eif3l, Eukaryotic translation initiation factor 3 subunit L, Danio rerio

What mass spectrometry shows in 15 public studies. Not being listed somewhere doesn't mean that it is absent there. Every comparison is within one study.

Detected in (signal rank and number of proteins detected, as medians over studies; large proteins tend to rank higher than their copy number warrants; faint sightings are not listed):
  retina [no. 210 of 1300 (1 study)]
  larva [no. 430 of 3700 (2 studies, 260 to 600)]
  liver [no. 810 of 5200 (1 study)]
  gastrointestinal tract [no. 480 of 1700 (1 study)]
  larval trunk [no. 960 of 5700 (1 study)]
  PAC2 cells [no. 1000 of 6400 (1 study)]
  embryo [no. 1000 of 5700 (2 studies, 600 to 1400)]
  sperm [no. 940 of 4700 (1 study)]
  endothelial cells [no. 610 of 2000 (1 study)]
  gut [no. 310 of 480 (1 study)]
  brain [no. 490 of 800 (1 study)]
  eye [no. 920 of 2700 (1 study)]

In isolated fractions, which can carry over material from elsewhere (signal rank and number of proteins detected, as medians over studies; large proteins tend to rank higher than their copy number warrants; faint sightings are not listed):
  lens, cortex [no. 300 of 1600 (1 study)]
  lens, nucleus [no. 320 of 1500 (1 study)]